## RPS17 (Small ribosomal subunit protein eS17), Bos taurus

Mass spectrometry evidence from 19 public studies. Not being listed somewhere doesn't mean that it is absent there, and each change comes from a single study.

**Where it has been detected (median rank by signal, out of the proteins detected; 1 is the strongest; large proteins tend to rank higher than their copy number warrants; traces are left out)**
myoblasts; no. 400 of 4800 (1 study)
submandibular gland; no. 400 of 3100 (1 study)
testis; no. 510 of 4400 (1 study)
endometrial epithelial cells; no. 350 of 1700 (1 study)
cumulus cells; no. 400 of 2100 (1 study)
anterior pituitary; no. 640 of 3800 (1 study)
blastocyst; no. 520 of 2200 (2 studies, 400 to 640)
corpus luteum; no. 510 of 1700 (1 study)
liver; no. 340 of 720 (1 study)
MDBK cells (Bos taurus with Caprine alphaherpesvirus 1); no. 1000 of 3100 (1 study)
MDBK cells; no. 1100 of 3100 (1 study)
granulosa cells; no. 1200 of 4100 (1 study)
rumen epithelium; no. 1200 of 3000 (1 study)
kidney; no. 1600 of 5200 (1 study)
arcuate nucleus; no. 1700 of 4300 (1 study)

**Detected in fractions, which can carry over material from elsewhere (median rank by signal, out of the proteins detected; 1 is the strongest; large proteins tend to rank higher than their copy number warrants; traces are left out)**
uterine fluid, extracellular vesicles; no. 380 of 1600 (2 studies, 330 to 440)

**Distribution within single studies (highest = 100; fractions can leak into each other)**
blastocyst 100, 4-6 cell embryo 16, 8-12 cell embryo 12

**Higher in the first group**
blastocyst vs 8-12 cell stage, in pools of 4 in vivo-developed embryos from Holstein donor cows: 8× (n=4)

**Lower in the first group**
estrous cycle day 8-12 vs day 5-7, in corpus luteum of German Fleckvieh dairy cows: 2.1× (n=8)
conventional differentiation medium vs undifferentiated myoblasts in myoblast medium, in primary bovine myoblast lines derived from skeletal muscle and expanded in culture: 1.7× (n=2)

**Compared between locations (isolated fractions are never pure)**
outer cortex region 1 vs outer cortex region 2, in insoluble fraction of lens cortex fiber cells from bovine lenses: 4.2× higher (n=4)